# BET1 homolog (nbet-1), Caenorhabditis elegans

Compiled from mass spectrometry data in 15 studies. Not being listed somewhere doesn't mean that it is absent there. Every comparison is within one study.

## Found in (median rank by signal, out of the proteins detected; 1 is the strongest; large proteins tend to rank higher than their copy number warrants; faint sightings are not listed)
intestine [#1300 of 2100 (1 study)]
whole organism [#2100 of 4700 (4 studies, 1100 to 3300)]
dauer larva [#1700 of 3100 (1 study)]
whole body [#2400 of 5100 (3 studies, 1600 to 3100)]
larva [#2000 of 3300 (1 study)]
whole animal [#2800 of 5500 (2 studies, 2500 to 3100)]
young adult [#3500 of 5400 (1 study)]

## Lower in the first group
added Sip1 vs no added chaperone — insoluble fraction of lysate from non-synchronized hsp-17 deletion Caenorhabditis elegans heated at 37 °C — 2.2x (n=4)

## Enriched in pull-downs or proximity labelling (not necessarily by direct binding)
DAF-16::TurboID pull-down vs control line pull-down, wild-type background — streptavidin pull-downs of biotinylated proteins from whole Caenorhabditis elegans animals — quantified only in DAF-16 wild type (n=3)
DAF-16::TurboID pull-down in daf-2(e1370) vs control line pull-down — streptavidin pull-downs of biotinylated proteins from whole Caenorhabditis elegans animals — quantified only in DAF-16 daf-2 (n=3)
SUTU-7::TurboID pull-down vs rab-3 promoter TurboID control pull-down — streptavidin pull-downs from whole-worm lysates of Caenorhabditis elegans — 67x (n=3)

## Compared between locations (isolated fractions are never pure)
gonad vs intestine, tissue pooled from five worms — Caenorhabditis elegans — 5.6x lower (n=4)